## Ventral mantle glands compared with ventral mantle muscle in the striped pyjama squid Sepioloidea lineolata

This page compares the glands of the ventral mantle with the adjacent ventral mantle muscle in the striped pyjama squid, a bottletail squid that secretes viscous slime when stressed. The glands are candidate sources of that slime. Proteins were identified against a species-specific transcriptome with homology-based names.

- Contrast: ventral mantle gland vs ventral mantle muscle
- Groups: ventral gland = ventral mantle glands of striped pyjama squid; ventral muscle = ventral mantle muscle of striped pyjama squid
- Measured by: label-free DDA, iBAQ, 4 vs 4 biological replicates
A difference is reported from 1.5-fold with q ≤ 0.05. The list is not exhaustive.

Of 1010 proteins compared, 138 were higher and 213 lower in “ventral gland” than in “ventral muscle”.

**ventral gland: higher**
Gene or accession	Protein	Fold change	Same direction in
m.48233	Phosphate-regulating neutral endopeptidase	45-fold	4/4
m.22477	WSC domain-containing protein 2	38-fold	4/4
m.42548	Tropomyosin-2	35-fold	4/4
m.38495	Collagen alpha-1(I) chain	28-fold	4/4
TRINITY_DN54951_c0_g1_i1_frame_1_orf_1		26-fold	4/4
m.41420	Nicotinate phosphoribosyltransferase	26-fold	4/4
m.25183	Neuroendocrine convertase 1	24-fold	4/4
m.41071	Glutamine synthetase	24-fold	4/4
m.44789	Synaptic vesicle membrane protein VAT-1 homolog-like	24-fold	4/4
m.18709	Protein disulfide-isomerase A3	22-fold	4/4
m.46952	Glutamine synthetase	21-fold	4/4
m.42155	Cartilage matrix protein	19-fold	4/4
m.12579		18-fold	4/4
m.41761		16-fold	3/3
m.17588	60S ribosomal protein L7a	16-fold	3/3
m.13674	Annexin A7	16-fold	4/4
m.40156	Echinoderm microtubule-associated protein-like 1	14-fold	4/4
m.37066	Calpain-9	14-fold	4/4
m.38544	Hydroxysteroid dehydrogenase-like protein 2	14-fold	2/2
m.33210		13-fold	4/4
m.16874	Annexin A4	13-fold	4/4
m.26921	O-acetyl-ADP-ribose deacetylase MACROD2	12-fold	3/3
m.22907	Calpain-9	12-fold	4/4
m.14926	Carboxypeptidase E	12-fold	4/4
m.29488	Golgi-associated plant pathogenesis-related protein 1	12-fold	4/4
m.46492		12-fold	4/4
m.42681	Lethal(2) giant larvae protein homolog 2	12-fold	4/4
m.47525	V-type proton ATPase catalytic subunit A	11-fold	4/4
m.46709	SUMO-activating enzyme subunit 2	11-fold	4/4
m.32332	EH domain-containing protein 1 {ECO:0000305}	10-fold	4/4
m.40216	Protein-glutamine gamma-glutamyltransferase K	10-fold	4/4
m.36124	N(G),N(G)-dimethylarginine dimethylaminohydrolase 1	10-fold	4/4
m.27855	Neuronal acetylcholine receptor subunit alpha-10	9.9-fold	4/4
m.34947	Caspase-7	9.7-fold	4/4
m.42885	1-phosphatidylinositol 4,5-bisphosphate phosphodiesterase eta-2	9.3-fold	4/4
m.34604	Collagen alpha-1(II) chain	9.2-fold	4/4
m.19096	Nucleoside diphosphate kinase	9-fold	3/3
m.50786	Lysosomal aspartic protease	9-fold	4/4
m.38140	E3 ubiquitin-protein ligase mib1	8.7-fold	3/3
m.19506	Sorting nexin-2	8.6-fold	4/4
m.26360		8.4-fold	4/4
m.38143	Insulin-degrading enzyme	8-fold	4/4
m.44735	Angiotensin-converting enzyme	7.9-fold	4/4
m.46097	Leukotriene A-4 hydrolase	7.5-fold	4/4
m.24743	Actin-related protein 2/3 complex subunit 4	7.5-fold	4/4
m.19144	Hephaestin-like protein {ECO:0000303	7.4-fold	4/4
m.18919	Phospholipase B-like 1	7.3-fold	3/3
m.11895	Arginase-1	7.3-fold	4/4
m.24224	CD109 antigen	7.2-fold	4/4
m.31806	Neutral protease	7.1-fold	4/4
m.32272	Probable aminopeptidase NPEPL1	7-fold	4/4
m.28714	Endoplasmin	6.9-fold	4/4
m.23406	Blastula protease 10	6.9-fold	4/4
m.27455	Sodium/calcium exchanger 2	6.9-fold	4/4
m.9495	Putative aminopeptidase W07G4.4	6.8-fold	4/4
m.14469	Actin-related protein 2	6.7-fold	4/4
m.16675	60 kDa neurofilament protein	6.5-fold	4/4
m.27224	Neutral and basic amino acid transport protein rBAT	6.4-fold	4/4
m.30992	Peptidyl-alpha-hydroxyglycine alpha-amidating lyase 2	6.2-fold	4/4
m.26049	D-beta-hydroxybutyrate dehydrogenase, mitochondrial	6-fold	3/3
m.18697	Neurofascin	5.9-fold	4/4
m.3915	Tyrosine--tRNA ligase, cytoplasmic	5.9-fold	4/4
m.50390	Neurotrypsin	5.8-fold	4/4
m.13917	Myophilin	5.8-fold	4/4
m.46481	Arginine--tRNA ligase, cytoplasmic	5.8-fold	4/4
m.23177	Kunitz-type serine protease inhibitor Vur-KIn	5.6-fold	4/4
m.29514	GDP-L-fucose synthase	5.5-fold	3/3
m.28450	Sarcoplasmic calcium-binding proteins I, III, and IV	5.5-fold	4/4
m.21138		5.5-fold	4/4
m.26029	Syntenin-1	5.5-fold	4/4
m.41753	Major vault protein {ECO:0000312	5.5-fold	4/4
m.47266	70 kDa neurofilament protein	5.4-fold	4/4
m.26843	Ras-related protein Ral-A	5.3-fold	4/4
m.31468	Calcium-binding protein 39	5.2-fold	4/4
m.31497	Aspartyl aminopeptidase	5.2-fold	4/4
m.27702	Myoferlin	5.1-fold	4/4
m.44076	70 kDa neurofilament protein	5.1-fold	4/4
m.50960	Protocadherin Fat 4	5.1-fold	4/4
m.14929	1-phosphatidylinositol 4,5-bisphosphate phosphodiesterase delta-4	4.7-fold	4/4
m.44979	Retinol dehydrogenase 12	4.6-fold	4/4
m.22582	CD63 antigen	4.6-fold	4/4
m.17742	Guanine nucleotide-binding protein G(i) subunit alpha	4.5-fold	4/4
m.50491		4.5-fold	4/4
m.12130	Translocon-associated protein subunit delta	4.5-fold	3/3
m.19542	Calmodulin	4.4-fold	4/4
m.37312	Myosin heavy chain, non-muscle	4.3-fold	4/4
m.1504	Arachidonate 5-lipoxygenase	4.2-fold	4/4
m.14476	Glutaredoxin-1	4.2-fold	4/4
m.15335	Calmodulin-2	4.1-fold	4/4
m.29866	Putative uncharacterized oxidoreductase YDR541C	4.1-fold	4/4
m.30916	Fructose-bisphosphate aldolase	4.1-fold	4/4
m.28728	Myosin-2 essential light chain	4.1-fold	4/4
m.23264	Collagen alpha-1(XII) chain	3.9-fold	4/4
m.24324	40S ribosomal protein S16	3.9-fold	3/3
m.61864	Calpain-5	3.9-fold	4/4
m.43264	Ras-related protein Rab-7a	3.8-fold	4/4
m.27182	70 kDa neurofilament protein	3.8-fold	4/4
m.29763	Glutathione S-transferase A	3.8-fold	4/4
m.29354	Ras-related protein Rab-1A	3.8-fold	4/4
m.45555	Flotillin-1	3.6-fold	4/4
m.27057	Peroxiredoxin 1	3.6-fold	4/4
m.18708	Protein disulfide-isomerase A3	3.5-fold	4/4
m.45078		3.5-fold	4/4
m.42030	Ras-related protein Rab-2	3.4-fold	4/4
m.4089	Carbonyl reductase	3.1-fold	4/4
m.47078	Universal stress protein in QAH/OAS sulfhydrylase 3'region	3.1-fold	4/4
m.19558	Protein disulfide-isomerase A6	3.1-fold	4/4
m.50193		3.1-fold	4/4
m.35426	Mitogen-activated protein kinase 14	3-fold	4/4
m.40653	Periostin	3-fold	4/4
m.47396	ADP-ribosylation factor 2	2.9-fold	4/4
TRINITY_DN40394_c0_g1_i1_frame_4_orf_1	Calpain-5	2.9-fold	3/3
m.8958	Cartilage matrix protein	2.8-fold	4/4
m.17337	Ribonuclease H1	2.8-fold	4/4
m.9324	Histone H3	2.8-fold	4/4
m.18855	Flotillin-2	2.8-fold	4/4
m.51460	Cytosol aminopeptidase	2.8-fold	4/4
m.29305	Melanotransferrin	2.8-fold	4/4
m.20475	Moesin	2.6-fold	4/4
m.20246	Calmodulin	2.6-fold	4/4
m.40253	Tubulin alpha-1B chain	2.6-fold	4/4
m.22605	Adenylyl cyclase-associated protein 2	2.5-fold	4/4
m.37160	Heterogeneous nuclear ribonucleoprotein U-like protein 1	2.5-fold	4/4
m.27463	Peroxiredoxin-6	2.5-fold	4/4
m.11830	Adenosylhomocysteinase A	2.4-fold	4/4
m.47918	Spectrin alpha chain	2.3-fold	4/4
m.27226	Actin, cytoplasmic 1	2.2-fold	4/4
m.47680	Spectrin beta chain	2.1-fold	4/4
m.51437	Cofilin	2.1-fold	4/4
m.29775	Annexin A7	1.9-fold	4/4

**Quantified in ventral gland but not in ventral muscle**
Gene or accession	Description	Replicates detected
m.47301	Calmodulin	4/4
m.10059	40S ribosomal protein S14	4/4
m.48568	Protocadherin-17	4/4
m.52812	Acetylcholinesterase	4/4
m.29891		4/4
m.30054	Tricorn protease-interacting factor F3	4/4
m.35933	NHP2-like protein 1	4/4
m.43800	Beta-mannosidase	4/4

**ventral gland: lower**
Id	Name	Fold change	Same direction in
m.41968		270-fold	2/2
m.49881	Titin	200-fold	4/4
m.49894	Titin	130-fold	4/4
m.49908		120-fold	3/3
m.44894	Titin	92-fold	4/4
m.37245	Titin	86-fold	3/3
m.38997		86-fold	4/4
m.49904	Titin	78-fold	4/4
m.45368	Troponin I	72-fold	3/3
m.46768	Titin	65-fold	4/4
m.49898	Titin	56-fold	2/2
m.49896	Titin	49-fold	4/4
m.35300	NAD(P) transhydrogenase, mitochondrial	47-fold	4/4
m.45959		42-fold	3/3
m.49906		40-fold	2/2
m.46885	Titin	38-fold	4/4
m.23922	Dihydrolipoyllysine-residue acetyltransferase component of pyruvate dehydrogenase complex, mitochondrial	38-fold	3/3
m.30159	2-oxoglutarate dehydrogenase, mitochondrial	35-fold	2/2
m.38982	Titin homolog {ECO:0000303	34-fold	4/4
m.41329	Titin	32-fold	4/4
m.40038	Aconitate hydratase, mitochondrial	32-fold	4/4
m.24846	Mitochondrial-processing peptidase subunit beta	30-fold	3/3
m.34283	Titin	30-fold	4/4
m.12761	Glycogen debranching enzyme	29-fold	3/3
m.20002	Glutamate receptor 2	27-fold	4/4
m.27854	Universal stress protein A-like protein	27-fold	4/4
m.43663	Titin	27-fold	4/4
m.30460	Retinol dehydrogenase 13	25-fold	4/4
m.51869	Ryanodine receptor	24-fold	4/4
m.12758	Glycogen debranching enzyme	23-fold	4/4
m.22027	Phosphoglucomutase-1	22-fold	4/4
m.36678	Octopine dehydrogenase {ECO:0000312	21-fold	4/4
m.36074	Opine dehydrogenase {ECO:0000303	21-fold	4/4
m.27322	Inter-alpha-trypsin inhibitor heavy chain H3	21-fold	2/2
m.20029	Glucose-6-phosphate isomerase {ECO:0000250	21-fold	4/4
m.45412	PDZ and LIM domain protein Zasp	20-fold	4/4
m.38966	Four and a half LIM domains protein 2	20-fold	4/4
m.41797	PDZ and LIM domain protein 3	20-fold	3/3
m.4666	Titin	20-fold	4/4
m.56763	Glycogen debranching enzyme	19-fold	2/2
m.16445	Collagen-like protein 7	19-fold	3/3
m.19216		19-fold	4/4
m.21015	Calcium-binding mitochondrial carrier protein Aralar1	19-fold	4/4
m.10145	Aspartate aminotransferase, cytoplasmic	18-fold	4/4
m.34262	Titin	17-fold	4/4
m.36902		16-fold	2/2
m.20085	Cytochrome b-c1 complex subunit 2, mitochondrial	16-fold	4/4
m.34267	Titin	16-fold	4/4
m.32591	Ryanodine receptor	15-fold	3/3
m.15264	Major egg antigen	15-fold	4/4
m.38992		15-fold	2/2
m.27871	ATP-dependent 6-phosphofructokinase, platelet type {ECO:0000255	15-fold	4/4
m.43065	Carbonic anhydrase 2	14-fold	3/3
m.38240	Synaptopodin 2-like protein	14-fold	4/4
m.19408	Titin	14-fold	2/2
m.26551	UTP--glucose-1-phosphate uridylyltransferase	14-fold	3/3
m.46065	Troponin T, skeletal muscle	14-fold	2/2
m.25399	Adenosine kinase	14-fold	4/4
m.4456	Protocadherin-like wing polarity protein stan	14-fold	3/3
m.49899	Titin	14-fold	4/4
m.30550	Protein NipSnap homolog 2	13-fold	4/4
m.38353	Myosin regulatory light chain LC-2, mantle muscle	13-fold	4/4
m.35565	Isocitrate dehydrogenase	12-fold	4/4
m.39327	Importin-5	12-fold	3/3
m.21217	Mitochondrial 2-oxoglutarate/malate carrier protein	12-fold	4/4
m.23674	Pyruvate kinase PKM	12-fold	4/4
m.29158	Glycogen phosphorylase, muscle form	12-fold	4/4
m.61866	16 kDa calcium-binding protein	12-fold	4/4
m.10819	Probable pyruvate dehydrogenase E1 component subunit alpha, mitochondrial	11-fold	4/4
m.45087	Alpha-crystallin A chain	11-fold	4/4
m.13295	Glycerol-3-phosphate dehydrogenase	10-fold	3/3
m.45356	Calmodulin-like protein 5	10-fold	3/3
m.47349	Myosin heavy chain, striated muscle	10-fold	3/3
m.23751	Probable phosphoglycerate mutase	9.8-fold	4/4
m.10792	NADH dehydrogenase	9.7-fold	2/2
m.34134	Reticulon-4	9.7-fold	4/4
m.39877	Cartilage oligomeric matrix protein	9.5-fold	4/4
m.43904	LIM and SH3 domain protein Lasp	9.5-fold	4/4
m.29523	Glyceraldehyde-3-phosphate dehydrogenase	9.5-fold	4/4
m.24902	Enolase	9.5-fold	4/4
m.22136	Very long-chain specific acyl-CoA dehydrogenase, mitochondrial	9.4-fold	2/2
m.25504	Malate dehydrogenase, mitochondrial	9.2-fold	4/4
m.45451	Myosin catalytic light chain LC-1, mantle muscle	9.2-fold	4/4
m.14710	Calmodulin	9.1-fold	2/2
m.7049	Aspartate aminotransferase, mitochondrial	9-fold	4/4
m.27161	NADP-dependent malic enzyme, mitochondrial	9-fold	4/4
m.48832	Arginine kinase	8.7-fold	4/4
m.17162	Probable maleylacetoacetate isomerase 2	8.7-fold	4/4
m.19234	Triosephosphate isomerase B	8.5-fold	4/4
m.31969	Dihydrolipoyllysine-residue succinyltransferase component of 2-oxoglutarate dehydrogenase complex, mitochondrial	8.4-fold	3/3
m.30921	Fructose-bisphosphate aldolase	8.4-fold	4/4
m.41544	Alpha-actinin, sarcomeric	8.2-fold	4/4
m.19894	Citrate synthase, mitochondrial	7.9-fold	4/4
m.30577	Filamin-A	7.9-fold	4/4
m.45375	Troponin I	7.9-fold	4/4
m.2171	Neurexin-1	7.9-fold	4/4
m.62052	ATP synthase F(0) complex subunit B1, mitochondrial	7.8-fold	4/4
m.47337	Myosin heavy chain, striated muscle	7.7-fold	4/4
m.35379	Pyruvate dehydrogenase E1 component subunit beta, mitochondrial	7.6-fold	2/2
m.59678	Trans-2-enoyl-CoA reductase, mitochondrial	7.5-fold	2/2
m.47595	Phosphoglycerate kinase 1	7.4-fold	4/4
m.19692	Universal stress protein YxiE	7.4-fold	4/4
m.17735	NADH dehydrogenase	7.3-fold	3/3
m.35569	Major egg antigen	7.3-fold	4/4
m.24661	Tropomyosin-2	7.2-fold	4/4
m.31995	Voltage-dependent L-type calcium channel subunit beta-2	7.2-fold	2/2
m.47340	Myosin heavy chain, striated muscle	7-fold	4/4
m.15942	ATP synthase subunit O, mitochondrial	7-fold	4/4
m.38654	Myosin heavy chain, striated muscle	7-fold	4/4
m.27152	PDZ and LIM domain protein Zasp	6.9-fold	4/4
m.41398	Major egg antigen	6.5-fold	4/4
m.32253	Titin	6.5-fold	3/3
m.44195	Dihydrolipoyl dehydrogenase, mitochondrial	6.4-fold	4/4
m.27935	Glycogenin-1	6.4-fold	4/4
m.46067	Troponin T, skeletal muscle	6.3-fold	4/4
m.20218	Succinyl-CoA ligase	6.2-fold	3/3
m.41901	Adenylate kinase isoenzyme 5	6.2-fold	4/4
m.11284	Voltage-dependent calcium channel subunit alpha-2/delta-2	6.2-fold	4/4
m.32411	Alpha-aminoadipic semialdehyde synthase, mitochondrial	6.1-fold	3/3
m.38678	Myosin heavy chain, striated muscle	6.1-fold	4/4
m.33996	Calcium-transporting ATPase sarcoplasmic/endoplasmic reticulum type	6-fold	4/4
m.11902	PDZ and LIM domain protein 1	6-fold	4/4
m.36840		5.9-fold	4/4
m.9645	Transgelin-3	5.9-fold	4/4
m.46154	Succinyl-CoA ligase	5.9-fold	4/4
m.17293	Matrix metalloproteinase-19	5.8-fold	4/4
m.22452	ATP synthase subunit g, mitochondrial	5.8-fold	4/4
m.36932	Troponin C	5.8-fold	4/4
m.15894		5.8-fold	2/2
m.29155	Glycogen phosphorylase, brain form	5.8-fold	4/4
m.3206		5.7-fold	2/2
m.44625	PDZ and LIM domain protein Zasp	5.6-fold	3/3
m.12703	ATP synthase-coupling factor 6, mitochondrial	5.6-fold	4/4
m.42557	Tropomyosin-2	5.5-fold	4/4
m.29791	cAMP-dependent protein kinase regulatory subunit	5.1-fold	3/3
m.39252	Muscle LIM protein Mlp84B	5.1-fold	4/4
m.37002	Glutamate dehydrogenase, mitochondrial	5.1-fold	3/3
m.39921		5-fold	4/4
m.41859	Transgelin	5-fold	4/4
m.24505	NADH dehydrogenase	5-fold	3/3
m.48793	Twitchin {ECO:0000303	4.9-fold	4/4
m.6460	Calmodulin	4.9-fold	4/4
m.16777	Putative adenosylhomocysteinase 3	4.9-fold	4/4
m.38970	von Willebrand factor A domain-containing protein 7	4.8-fold	4/4
m.46098	ADP,ATP carrier protein	4.7-fold	4/4
m.33671	Phosphate carrier protein, mitochondrial	4.7-fold	3/3
m.49337	Actin, adductor muscle	4.6-fold	4/4
m.24897	Cytochrome b-c1 complex subunit 7	4.6-fold	2/2
m.41815	Tensin-1	4.5-fold	4/4
m.25558	Twitchin {ECO:0000303	4.4-fold	4/4
m.45955		4.4-fold	4/4
m.48104	Filamin-A	4.4-fold	4/4
m.20847	ATP synthase subunit d, mitochondrial	4.3-fold	4/4
m.47529	Myophilin	4.2-fold	4/4
m.21162	Adenosine deaminase	4.2-fold	4/4
m.52902	Collagen alpha-4(VI) chain	4.1-fold	4/4
m.28766	PDZ and LIM domain protein Zasp	4.1-fold	4/4
m.48437		3.9-fold	4/4
m.29884	ATP synthase subunit gamma, mitochondrial	3.7-fold	4/4
m.24700	ATP synthase subunit alpha, mitochondrial	3.7-fold	4/4
m.17525	Tropomyosin	3.7-fold	4/4
m.31717	Protein-L-isoaspartate(D-aspartate) O-methyltransferase	3.6-fold	4/4
m.44033	Calponin-1	3.5-fold	4/4
m.16672	ATP synthase subunit beta, mitochondrial	3.5-fold	4/4
m.39355		3.4-fold	4/4
m.30113	14-3-3 protein zeta	3.4-fold	4/4
m.25938	Tropomyosin-2	3.4-fold	4/4
m.10317	Fructose-1,6-bisphosphatase isozyme 2	3.4-fold	4/4
m.24376	Vesicle-associated membrane protein/synaptobrevin-binding protein	3.3-fold	4/4
m.46731	Paramyosin	3.3-fold	4/4
m.16279	PDZ and LIM domain protein 1	3.3-fold	4/4
m.54400	Superoxide dismutase	3.3-fold	4/4
m.9477	Malate dehydrogenase, cytoplasmic	3.2-fold	4/4
m.7473	Putative ATP synthase subunit f, mitochondrial	3.1-fold	4/4
m.45201	Calponin homolog OV9M	3.1-fold	4/4
m.16875	Tubulointerstitial nephritis antigen-like	3-fold	4/4
m.45964		3-fold	4/4
m.8175	Ras suppressor protein 1	2.9-fold	4/4
m.14182	Cytochrome c oxidase subunit 5B, mitochondrial	2.9-fold	4/4
m.33882	Alpha-aminoadipic semialdehyde dehydrogenase	2.7-fold	4/4
m.26881	Peroxiredoxin-5, mitochondrial	2.7-fold	4/4
m.33457	Voltage-dependent anion-selective channel protein 2	2.6-fold	4/4
m.36599	Tropomodulin-1	2.5-fold	4/4
m.25941	Tropomyosin-2	2.4-fold	4/4

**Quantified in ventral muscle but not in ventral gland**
Gene or accession	Description	Replicates detected
m.34275	Titin	4/4
m.44900	Titin	4/4
TRINITY_DN62254_c0_g1_i1_frame_4_orf_5		4/4
m.49903	Titin	4/4
m.4773	Secernin-3	4/4
TRINITY_DN61891_c1_g1_i1_frame_4_orf_1		4/4
m.33999	Calcium-transporting ATPase sarcoplasmic/endoplasmic reticulum type	4/4
m.49884		4/4
m.24932	Putative aquaporin-10	4/4
m.12583	Matrilin-2	4/4
m.49885	Twitchin {ECO:0000303	4/4
m.34260	Titin	4/4
m.49888	Titin	4/4
m.30523	Calmodulin	4/4
m.49887	Titin	4/4
m.8525	NADH dehydrogenase	4/4
m.19206	F-box/LRR-repeat protein 7	4/4
m.52190	Titin	4/4
m.36912		4/4
m.49901		4/4
m.1019		4/4
m.27869	ATP-dependent 6-phosphofructokinase, platelet type {ECO:0000255	4/4
m.34137	Reticulon-4	4/4
m.10319	Fructose-1,6-bisphosphatase isozyme 2	4/4
m.7294	Glycogen	4/4
m.34342	Titin	4/4
m.47906	Spectrin alpha chain	4/4
m.29921	Cytosolic 10-formyltetrahydrofolate dehydrogenase	4/4
m.32151	Sorbin and SH3 domain-containing protein 1	4/4

The gland side is richer in peptidases and secretory-pathway proteins, including a phosphate-regulating neutral endopeptidase, neuroendocrine convertase 1 and carboxypeptidase E, as well as glutamine synthetase and annexins. Muscle has much more titin, ryanodine receptors, troponin I and mitochondrial enzymes such as aconitase and 2-oxoglutarate dehydrogenase, as expected for a contractile tissue. Because the dissected glands contain some muscle, the differences for muscle proteins may be smaller than for pure gland tissue.